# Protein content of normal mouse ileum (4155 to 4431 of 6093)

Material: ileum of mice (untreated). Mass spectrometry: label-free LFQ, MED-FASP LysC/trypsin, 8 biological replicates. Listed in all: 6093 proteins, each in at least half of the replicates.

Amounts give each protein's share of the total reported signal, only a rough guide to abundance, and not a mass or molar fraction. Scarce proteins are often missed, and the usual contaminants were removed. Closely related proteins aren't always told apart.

| rank | gene name | name | abundance (ppm) | seen in |
| --- | --- | --- | --- | --- |
| 4155 | Paip2 | Polyadenylate-binding protein-interacting protein 2 | 12 | 8/8 |
| 4156 | Ppp2ca | Serine/threonine-protein phosphatase 2A catalytic subunit alpha isoform | 12 | 8/8 |
| 4157 | Jak1 | Tyrosine-protein kinase JAK1 | 12 | 8/8 |
| 4158 | Trappc4 | Trafficking protein particle complex subunit 4 | 12 | 8/8 |
| 4159 | Elf3 | ETS-related transcription factor Elf-3 | 12 | 8/8 |
| 4160 | Mfge8 | Lactadherin | 12 | 8/8 |
| 4161 | Timm23 | Mitochondrial import inner membrane translocase subunit Tim23 | 12 | 8/8 |
| 4162 | Atg3 | Ubiquitin-like-conjugating enzyme ATG3 | 12 | 8/8 |
| 4163 | Agmo | Alkylglycerol monooxygenase | 12 | 8/8 |
| 4164 | Tecpr1 | Tectonin beta-propeller repeat-containing protein 1 | 12 | 8/8 |
| 4165 | Snrpc | U1 small nuclear ribonucleoprotein C | 12 | 8/8 |
| 4166 | Stat5b | Signal transducer and activator of transcription 5B | 12 | 8/8 |
| 4167 | Cib1 | Calcium and integrin-binding protein 1 | 12 | 8/8 |
| 4168 | Noxa1 | NADPH oxidase activator 1 | 12 | 8/8 |
| 4169 | Zyg11b | Protein zyg-11 homolog B | 12 | 8/8 |
| 4170 | Csrp2 | Cysteine and glycine-rich protein 2 | 12 | 8/8 |
| 4171 | Cfd | Complement factor D | 12 | 8/8 |
| 4172 | Chm | Rab proteins geranylgeranyltransferase component A 1 | 12 | 8/8 |
| 4173 | Pi4k2a | Phosphatidylinositol 4-kinase type 2-alpha | 12 | 8/8 |
| 4174 | Ncf1 | Neutrophil cytosol factor 1 | 12 | 8/8 |
| 4175 | Tbc1d22a | TBC1 domain family member 22A | 12 | 8/8 |
| 4176 | Ddx54 | ATP-dependent RNA helicase DDX54 | 12 | 8/8 |
| 4177 | Hp | Haptoglobin | 12 | 7/8 |
| 4178 | Parp3 | Protein mono-ADP-ribosyltransferase PARP3 | 12 | 8/8 |
| 4179 | Agap3 | Arf-GAP with GTPase, ANK repeat and PH domain-containing protein 3 | 12 | 8/8 |
| 4180 | Mepce | 7SK snRNA methylphosphate capping enzyme | 12 | 8/8 |
| 4181 | Rmdn1 | Regulator of microtubule dynamics protein 1 | 12 | 8/8 |
| 4182 | Wdr5 | WD repeat-containing protein 5 | 12 | 8/8 |
| 4183 | Pik3r1 | Phosphatidylinositol 3-kinase regulatory subunit alpha | 12 | 8/8 |
| 4184 | Ncbp3 | Nuclear cap-binding protein subunit 3 | 12 | 8/8 |
| 4185 | Golt1b | Vesicle transport protein GOT1B | 12 | 8/8 |
| 4186 | Mff | Mitochondrial fission factor | 12 | 7/8 |
| 4187 | Col5a2 | Collagen alpha-2(V) chain | 12 | 8/8 |
| 4188 | Wdr4 | tRNA (guanine-N(7)-)-methyltransferase non-catalytic subunit WDR4 | 12 | 8/8 |
| 4189 | Pltp | Phospholipid transfer protein | 12 | 8/8 |
| 4190 | Snx17 | Sorting nexin-17 | 12 | 8/8 |
| 4191 | Chmp7 | Charged multivesicular body protein 7 | 12 | 8/8 |
| 4192 | Pmvk | Phosphomevalonate kinase | 12 | 8/8 |
| 4193 | Csnk1g3/Csnk1g2 | Casein kinase I isoform gamma-3 | 12 | 8/8 |
| 4194 | Rab8b | Ras-related protein Rab-8B | 12 | 8/8 |
| 4195 | Atpaf2 | ATP synthase mitochondrial F1 complex assembly factor 2 | 12 | 8/8 |
| 4196 | Stk10 | Serine/threonine-protein kinase 10 | 12 | 8/8 |
| 4197 | Clpb | Mitochondrial disaggregase | 12 | 8/8 |
| 4198 | Mmab | Corrinoid adenosyltransferase MMAB | 12 | 8/8 |
| 4199 | Znf219 | Zinc finger protein 219 | 12 | 8/8 |
| 4200 | Lrch3 | DISP complex protein LRCH3 | 12 | 8/8 |
| 4201 | Unc13b | Protein unc-13 homolog B | 12 | 8/8 |
| 4202 | Stxbp5 | Syntaxin-binding protein 5 | 12 | 8/8 |
| 4203 | Nudt14 | Uridine diphosphate glucose pyrophosphatase NUDT14 | 12 | 7/8 |
| 4204 | Smap | Small acidic protein | 12 | 8/8 |
| 4205 | Card19 | Caspase recruitment domain-containing protein 19 | 12 | 8/8 |
| 4206 | Thyn1 | Thymocyte nuclear protein 1 | 12 | 8/8 |
| 4207 | Aldh3b1 | Aldehyde dehydrogenase family 3 member B1 | 12 | 8/8 |
| 4208 | Ythdf2 | YTH domain-containing family protein 2 | 12 | 8/8 |
| 4209 | Qpctl | Glutaminyl-peptide cyclotransferase-like protein | 12 | 8/8 |
| 4210 | Larp1b | La ribonucleoprotein 1B | 12 | 8/8 |
| 4211 | Smndc1 | Survival of motor neuron-related-splicing factor 30 | 12 | 8/8 |
| 4212 | Gm2a | Ganglioside GM2 activator | 11 | 8/8 |
| 4213 | Use1 | Vesicle transport protein USE1 | 11 | 8/8 |
| 4214 | Nrbp1 | Nuclear receptor-binding protein | 11 | 8/8 |
| 4215 | Ankmy2 | Ankyrin repeat and MYND domain-containing protein 2 | 11 | 8/8 |
| 4216 | Rpf2 | Ribosome production factor 2 homolog | 11 | 7/8 |
| 4217 | Stim2 | Stromal interaction molecule 2 | 11 | 8/8 |
| 4218 | Itih5 | Inter-alpha-trypsin inhibitor heavy chain H5 | 11 | 8/8 |
| 4219 | Pelo | Protein pelota homolog | 11 | 7/8 |
| 4220 | Cnot2 | CCR4-NOT transcription complex subunit 2 | 11 | 8/8 |
| 4221 | Parvg | Gamma-parvin | 11 | 8/8 |
| 4222 | Vipas39 | Spermatogenesis-defective protein 39 homolog | 11 | 8/8 |
| 4223 | Gucy1b1 | Guanylate cyclase soluble subunit beta-1 | 11 | 8/8 |
| 4224 | Mtus1 | Microtubule-associated tumor suppressor 1 homolog | 11 | 8/8 |
| 4225 | Ilkap | Integrin-linked kinase-associated serine/threonine phosphatase 2C | 11 | 8/8 |
| 4226 | Lamtor1 | Ragulator complex protein LAMTOR1 | 11 | 8/8 |
| 4227 | Hao2 | 2-Hydroxyacid oxidase 2 | 11 | 8/8 |
| 4228 | Hmg20a | High mobility group protein 20A | 11 | 8/8 |
| 4229 | Hsbp1 | Heat shock factor-binding protein 1 | 11 | 8/8 |
| 4230 | Man1b1 | Endoplasmic reticulum mannosyl-oligosaccharide 1,2-alpha-mannosidase | 11 | 8/8 |
| 4231 | Akap7 | A-kinase anchor protein 7 isoform alpha | 11 | 8/8 |
| 4232 | Cggbp1 | CGG triplet repeat-binding protein 1 | 11 | 8/8 |
| 4233 | Eef1a2 | Elongation factor 1-alpha 2 | 11 | 7/8 |
| 4234 | Kifc5b | Kinesin-like protein | 11 | 8/8 |
| 4235 | Ptk2 | Focal adhesion kinase 1 | 11 | 8/8 |
| 4236 | Hsd17b7 | 3-keto-steroid reductase/17-beta-hydroxysteroid dehydrogenase 7 | 11 | 8/8 |
| 4237 | Pipox | Peroxisomal sarcosine oxidase | 11 | 8/8 |
| 4238 | Nubp2 | Cytosolic Fe-S cluster assembly factor NUBP2 | 11 | 8/8 |
| 4239 | Myo7a | Unconventional myosin-VIIa | 11 | 8/8 |
| 4240 | Fgl2 | Fibroleukin | 11 | 8/8 |
| 4241 | Nol9 | Polynucleotide 5'-hydroxyl-kinase NOL9 | 11 | 8/8 |
| 4242 | Ppp1r14d | Protein phosphatase 1 regulatory subunit 14D | 11 | 8/8 |
| 4243 | Ifrd2 | Interferon-related developmental regulator 2 | 11 | 8/8 |
| 4244 | Anapc4 | Anaphase-promoting complex subunit 4 | 11 | 8/8 |
| 4245 | Ints10 | Integrator complex subunit 10 | 11 | 7/8 |
| 4246 | Cideb | Lipid transferase CIDEB | 11 | 8/8 |
| 4247 | Ciao3 | Cytosolic iron-sulfur assembly component 3 | 11 | 8/8 |
| 4248 | Syn2 | Synapsin-2 | 11 | 8/8 |
| 4249 | Ncdn | Neurochondrin | 11 | 8/8 |
| 4250 | Rbbp5 | Retinoblastoma-binding protein 5 | 11 | 8/8 |
| 4251 | Arl2 | ADP-ribosylation factor-like protein 2 | 11 | 8/8 |
| 4252 | Rbbp6 | E3 ubiquitin-protein ligase RBBP6 | 11 | 8/8 |
| 4253 | Adnp | Activity-dependent neuroprotector homeobox protein | 11 | 8/8 |
| 4254 | Mtmr10 | Myotubularin-related protein 10 | 11 | 5/8 |
| 4255 | Shc1 | SHC-transforming protein 1 | 11 | 7/8 |
| 4256 | Qrich1 | Transcriptional regulator QRICH1 | 11 | 8/8 |
| 4257 | Tmem165 | Putative divalent cation/proton antiporter TMEM165 | 11 | 8/8 |
| 4258 | Rcor1 | REST corepressor 1 | 11 | 8/8 |
| 4259 | Klhdc4 | Kelch domain-containing protein 4 | 11 | 8/8 |
| 4260 | Msi2 | RNA-binding protein Musashi homolog 2 | 11 | 8/8 |
| 4261 | Sardh | Sarcosine dehydrogenase, mitochondrial | 11 | 6/8 |
| 4262 | Phlpp2 | PH domain leucine-rich repeat-containing protein phosphatase 2 | 11 | 8/8 |
| 4263 | Ttc9c | Tetratricopeptide repeat protein 9C | 11 | 8/8 |
| 4264 | Fundc2 | FUN14 domain-containing protein 2 | 11 | 8/8 |
| 4265 | Anapc7 | Anaphase-promoting complex subunit 7 | 11 | 8/8 |
| 4266 | Orc4 | Origin recognition complex subunit 4 | 11 | 7/8 |
| 4267 | Wdr33 | pre-mRNA 3' end processing protein WDR33 | 11 | 8/8 |
| 4268 | Mapk9 | Mitogen-activated protein kinase 9 | 11 | 8/8 |
| 4269 | Ei24 | Etoposide-induced protein 2.4 | 11 | 7/8 |
| 4270 | Ttc7a | Tetratricopeptide repeat protein 7A | 11 | 8/8 |
| 4271 | Sdcbp | Syntenin-1 | 11 | 8/8 |
| 4272 | Wnk1 | Serine/threonine-protein kinase WNK1 | 11 | 8/8 |
| 4273 | Lrrc75a | Leucine-rich repeat-containing protein 75A | 11 | 8/8 |
| 4274 | Fxn | Frataxin, mitochondrial | 11 | 8/8 |
| 4275 | Stx18 | Syntaxin-18 | 11 | 8/8 |
| 4276 | Nudt7 | Peroxisomal coenzyme A diphosphatase NUDT7 | 11 | 8/8 |
| 4277 | Nt5e | 5'-nucleotidase | 11 | 8/8 |
| 4278 | Usp8 | Ubiquitin carboxyl-terminal hydrolase 8 | 11 | 8/8 |
| 4279 | Inf2 | Inverted formin-2 | 11 | 8/8 |
| 4280 | Slc1a4 | Neutral amino acid transporter A | 11 | 8/8 |
| 4281 | Gla | Alpha-galactosidase A | 11 | 8/8 |
| 4282 | Clasp1 | CLIP-associating protein 1 | 11 | 8/8 |
| 4283 | Trp53i11 | Tumor protein p53-inducible protein 11 | 11 | 8/8 |
| 4284 | Iigp1c | Interferon inducible GTPase 1C | 11 | 7/8 |
| 4285 | Hdac3 | Histone deacetylase 3 | 11 | 8/8 |
| 4286 | Rbm26 | RNA-binding protein 26 | 11 | 8/8 |
| 4287 | Dhrs3 | Short-chain dehydrogenase/reductase 3 | 11 | 8/8 |
| 4288 | Rbck1 | RanBP-type and C3HC4-type zinc finger-containing protein 1 | 11 | 8/8 |
| 4289 | Tubgcp2 | Gamma-tubulin complex component 2 | 11 | 8/8 |
| 4290 | Limk2 | LIM domain kinase 2 | 11 | 8/8 |
| 4291 | Dr1 | Protein Dr1 | 11 | 8/8 |
| 4292 | Fastkd2 | FAST kinase domain-containing protein 2, mitochondrial | 11 | 8/8 |
| 4293 | Fgd4 | FYVE, RhoGEF and PH domain-containing protein 4 | 11 | 8/8 |
| 4294 | Tubgcp3 | Gamma-tubulin complex component 3 | 11 | 8/8 |
| 4295 | Bin1 | Myc box-dependent-interacting protein 1 | 11 | 8/8 |
| 4296 | Mix23 | Protein MIX23 | 11 | 8/8 |
| 4297 | Pfdn1 | Prefoldin subunit 1 | 11 | 8/8 |
| 4298 | Tax1bp1 | Tax1-binding protein 1 homolog | 11 | 8/8 |
| 4299 | Ggact | Gamma-glutamylaminecyclotransferase | 11 | 8/8 |
| 4300 | Nup37 | Nucleoporin Nup37 | 11 | 8/8 |
| 4301 | Slc35a4 |  | 11 | 8/8 |
| 4302 | Ndufaf7 | Protein arginine methyltransferase NDUFAF7, mitochondrial | 11 | 8/8 |
| 4303 | Amt | Aminomethyltransferase, mitochondrial | 11 | 6/8 |
| 4304 | Wdr12 | Ribosome biogenesis protein WDR12 | 11 | 8/8 |
| 4305 | Map1b | Microtubule-associated protein 1B | 11 | 8/8 |
| 4306 | B3galt6 | Beta-1,3-galactosyltransferase 6 | 11 | 8/8 |
| 4307 | Ptprg | Receptor-type tyrosine-protein phosphatase gamma | 11 | 8/8 |
| 4308 | Gcg | Pro-glucagon | 11 | 8/8 |
| 4309 | Tmem41b | Transmembrane protein 41B | 11 | 7/8 |
| 4310 | Npc1 | NPC intracellular cholesterol transporter 1 | 11 | 8/8 |
| 4311 | Iws1 | Protein IWS1 homolog | 11 | 8/8 |
| 4312 | G6pc3 | Glucose-6-phosphatase 3 | 11 | 8/8 |
| 4313 | Parg | Poly(ADP-ribose) glycohydrolase | 11 | 8/8 |
| 4314 | Raf1 | RAF proto-oncogene serine/threonine-protein kinase | 11 | 8/8 |
| 4315 | Derpc | Decreased expression in renal and prostate cancer protein | 11 | 8/8 |
| 4316 | Bcar3 | Breast cancer anti-estrogen resistance protein 3 homolog | 11 | 8/8 |
| 4317 | Inpp4a | Inositol polyphosphate-4-phosphatase type I A | 11 | 8/8 |
| 4318 | Stab1 | Stabilin-1 | 11 | 8/8 |
| 4319 | Ubap2 | Ubiquitin-associated protein 2 | 11 | 8/8 |
| 4320 | Fbxo6 | F-box only protein 6 | 11 | 8/8 |
| 4321 | Snap29 | Synaptosomal-associated protein 29 | 11 | 8/8 |
| 4322 | Coq4 | Ubiquinone biosynthesis protein COQ4 homolog, mitochondrial | 11 | 8/8 |
| 4323 | Bcap29 | B-cell receptor-associated protein 29 | 11 | 8/8 |
| 4324 | Rbks | Ribokinase | 11 | 8/8 |
| 4325 | Scaf11 | SR-related CTD-associated factor 11 | 11 | 8/8 |
| 4326 | Lancl1 | Glutathione S-transferase LANCL1 | 11 | 8/8 |
| 4327 | Tomm20 | Mitochondrial import receptor subunit TOM20 homolog | 11 | 8/8 |
| 4328 | Ccdc186 | Coiled-coil domain-containing protein 186 | 11 | 8/8 |
| 4329 | Mios | GATOR2 complex protein MIOS | 11 | 8/8 |
| 4330 | Brat1 | Integrator complex assembly factor BRAT1 | 11 | 8/8 |
| 4331 | Hgsnat | Heparan-alpha-glucosaminide N-acetyltransferase | 11 | 6/8 |
| 4332 | Dhrs13 | Dehydrogenase/reductase SDR family member 13 | 11 | 8/8 |
| 4333 | Hnf4g | Hepatocyte nuclear factor 4-gamma | 11 | 8/8 |
| 4334 | Clptm1l | Lipid scramblase CLPTM1L | 11 | 8/8 |
| 4335 | Nudcd2 | NudC domain-containing protein 2 | 11 | 8/8 |
| 4336 | Ttc39a | Tetratricopeptide repeat protein 39A | 11 | 8/8 |
| 4337 | Fkbp9 | Peptidyl-prolyl cis-trans isomerase FKBP9 | 10 | 8/8 |
| 4338 | Gorasp1 | Golgi reassembly-stacking protein 1 | 10 | 8/8 |
| 4339 | Sema4g | Semaphorin-4G | 10 | 8/8 |
| 4340 | Mtfr1l | Mitochondrial fission regulator 1-like | 10 | 8/8 |
| 4341 | Slc52a2 | Solute carrier family 52, riboflavin transporter, member 2 | 10 | 8/8 |
| 4342 | Bnip1 | Vesicle transport protein SEC20 | 10 | 8/8 |
| 4343 | Chd8 | Chromodomain-helicase-DNA-binding protein 8 | 10 | 8/8 |
| 4344 | Pter | N-acetyltaurine hydrolase | 10 | 8/8 |
| 4345 | Igkv1-135 | Immunoglobulin kappa variable 1-135 | 10 | 7/8 |
| 4346 | Cd200 | OX-2 membrane glycoprotein | 10 | 8/8 |
| 4347 | Fam136a | Protein FAM136A | 10 | 8/8 |
| 4348 | Timm9 | Mitochondrial import inner membrane translocase subunit Tim9 | 10 | 8/8 |
| 4349 | Tyk2 | Non-receptor tyrosine-protein kinase TYK2 | 10 | 8/8 |
| 4350 | Flot2 | Flotillin-2 | 10 | 8/8 |
| 4351 | Ylpm1 | YLP motif-containing protein 1 | 10 | 8/8 |
| 4352 | Flrt3 | Leucine-rich repeat transmembrane protein FLRT3 | 10 | 7/8 |
| 4353 | Fam210a | Protein FAM210A | 10 | 8/8 |
| 4354 | Septin1 | Septin-1 | 10 | 8/8 |
| 4355 | Map7d1 | MAP7 domain-containing protein 1 | 10 | 8/8 |
| 4356 | Gpx7 | Glutathione peroxidase 7 | 10 | 8/8 |
| 4357 | Stx17 | Syntaxin-17 | 10 | 8/8 |
| 4358 | Slc12a8 | Solute carrier family 12 member 8 | 10 | 8/8 |
| 4359 | Q8VE95 | UPF0598 protein C8orf82 homolog | 10 | 8/8 |
| 4360 | Ca12 | Carbonic anhydrase 12 | 10 | 8/8 |
| 4361 | Cdx2 | Homeobox protein CDX-2 | 10 | 8/8 |
| 4362 | Mrpl48 | Large ribosomal subunit protein mL48 | 10 | 8/8 |
| 4363 | Phip | PH-interacting protein | 10 | 8/8 |
| 4364 | Znf598 | E3 ubiquitin-protein ligase ZNF598 | 10 | 8/8 |
| 4365 | Patj | InaD-like protein | 10 | 8/8 |
| 4366 | Ebna1bp2 | Probable rRNA-processing protein EBP2 | 10 | 7/8 |
| 4367 | Tmem14c | Transmembrane protein 14C | 10 | 6/8 |
| 4368 | Gpr89 | Golgi pH regulator | 10 | 8/8 |
| 4369 | Nags | N-acetylglutamate synthase, mitochondrial | 10 | 8/8 |
| 4370 | Vdr | Vitamin D3 receptor | 10 | 8/8 |
| 4371 | Lypd8l | EP1 | 10 | 8/8 |
| 4372 | Sh3gl2 | Endophilin-A1 | 10 | 8/8 |
| 4373 | Ubr2 | E3 ubiquitin-protein ligase UBR2 | 10 | 8/8 |
| 4374 | Lyrm4 | LYR motif-containing protein 4 | 10 | 8/8 |
| 4375 | Marcksl1 | MARCKS-related protein | 10 | 8/8 |
| 4376 | Rad50 | DNA repair protein RAD50 | 10 | 8/8 |
| 4377 | Fbxo3 | F-box only protein 3 | 10 | 8/8 |
| 4378 | Itgb5 | Integrin beta-5 | 10 | 8/8 |
| 4379 | Coq3 | Ubiquinone biosynthesis O-methyltransferase, mitochondrial | 10 | 8/8 |
| 4380 | Tor1a | Torsin-1A | 10 | 8/8 |
| 4381 | Ftsj3 | pre-rRNA 2'-O-ribose RNA methyltransferase FTSJ3 | 10 | 8/8 |
| 4382 | Tubg1 | Tubulin gamma-1 chain | 10 | 8/8 |
| 4383 | Agmat | Guanidino acid hydrolase, mitochondrial | 10 | 8/8 |
| 4384 | Septin6 | Septin-6 | 10 | 8/8 |
| 4385 | Gfer | FAD-linked sulfhydryl oxidase ALR | 10 | 8/8 |
| 4386 | Nedd8 | Ubiquitin-like protein NEDD8 | 10 | 7/8 |
| 4387 | Malrd1 | MAM and LDL-receptor class A domain-containing protein 1 | 10 | 7/8 |
| 4388 | Gm28036 | Predicted gene, 28036 | 10 | 8/8 |
| 4389 | Hip1 | Huntingtin-interacting protein 1 | 10 | 8/8 |
| 4390 | Lmcd1 | LIM and cysteine-rich domains protein 1 | 10 | 8/8 |
| 4391 | Actr5 | Actin-related protein 5 | 10 | 8/8 |
| 4392 | Mthfsl | 5-formyltetrahydrofolate cyclo-ligase | 10 | 8/8 |
| 4393 | Cfdp1 | Craniofacial development protein 1 | 10 | 8/8 |
| 4394 | Cfap20 | Cilia- and flagella-associated protein 20 | 10 | 8/8 |
| 4395 | Dtna | Dystrobrevin alpha | 9.9 | 8/8 |
| 4396 | Acot1 | Acyl-coenzyme A thioesterase 1 | 9.9 | 7/8 |
| 4397 | Ppie | Peptidyl-prolyl cis-trans isomerase E | 9.9 | 8/8 |
| 4398 | Pald1 | Paladin | 9.9 | 8/8 |
| 4399 | Pex10 | Peroxisome biogenesis factor 10 | 9.9 | 8/8 |
| 4400 | Atp1a2/Atp1a3 | Sodium/potassium-transporting ATPase subunit alpha-2 | 9.9 | 7/8 |
| 4401 | Gabarapl2 | Gamma-aminobutyric acid receptor-associated protein-like 2 | 9.9 | 8/8 |
| 4402 | Wfs1 | Wolframin | 9.9 | 8/8 |
| 4403 | Slc52a3 | Solute carrier family 52, riboflavin transporter, member 3 | 9.9 | 5/8 |
| 4404 | Brd1 | Bromodomain-containing protein 1 | 9.9 | 8/8 |
| 4405 | Ranbp10 | Ran-binding protein 10 | 9.8 | 8/8 |
| 4406 | Irag1 | Inositol 1,4,5-triphosphate receptor associated 1 | 9.8 | 8/8 |
| 4407 | Atp6ap1 | V-type proton ATPase subunit S1 | 9.8 | 8/8 |
| 4408 | Sdf2 | Stromal cell-derived factor 2 | 9.8 | 8/8 |
| 4409 | Ifit1 | Antiviral innate immune response effector IFIT1 | 9.8 | 7/8 |
| 4410 | Mfap5 | Microfibrillar-associated protein 5 | 9.8 | 8/8 |
| 4411 | Prkci | Protein kinase C iota type | 9.8 | 7/8 |
| 4412 | Smpdl3b | Acid sphingomyelinase-like phosphodiesterase 3b | 9.8 | 8/8 |
| 4413 | Ccdc25 | Coiled-coil domain-containing protein 25 | 9.8 | 8/8 |
| 4414 | Ppt2 | Lysosomal thioesterase PPT2 | 9.8 | 7/8 |
| 4415 | Ppp2r5c | Serine/threonine-protein phosphatase 2A 56 kDa regulatory subunit gamma isoform | 9.8 | 8/8 |
| 4416 | Rnf185 | E3 ubiquitin-protein ligase RNF185 | 9.8 | 8/8 |
| 4417 | Pard3 | Partitioning defective 3 homolog | 9.7 | 8/8 |
| 4418 | Acyp1 | Acylphosphatase-1 | 9.7 | 8/8 |
| 4419 | Mtr | Methionine synthase | 9.7 | 8/8 |
| 4420 | Ank2 | Ankyrin-2 | 9.7 | 8/8 |
| 4421 | Ube2q1 | Ubiquitin-conjugating enzyme E2 Q1 | 9.7 | 8/8 |
| 4422 | Psmf1 | Proteasome inhibitor PI31 subunit | 9.7 | 8/8 |
| 4423 | Sccpdh | Saccharopine dehydrogenase-like oxidoreductase | 9.7 | 8/8 |
| 4424 | Optn | Optineurin | 9.7 | 8/8 |
| 4425 | Acnat1 | Acyl-coenzyme A amino acid N-acyltransferase 1 | 9.7 | 8/8 |
| 4426 | Abhd17b | Alpha/beta hydrolase domain-containing protein 17B | 9.7 | 8/8 |
| 4427 | Sbf2 | Myotubularin-related protein 13 | 9.7 | 8/8 |
| 4428 | Insr | Insulin receptor | 9.7 | 8/8 |
| 4429 | Armh3 | Armadillo-like helical domain-containing protein 3 | 9.7 | 8/8 |
| 4430 | Nt5c2 | Cytosolic purine 5'-nucleotidase | 9.7 | 8/8 |
| 4431 | Ccdc124 | Coiled-coil domain-containing protein 124 | 9.7 | 8/8 |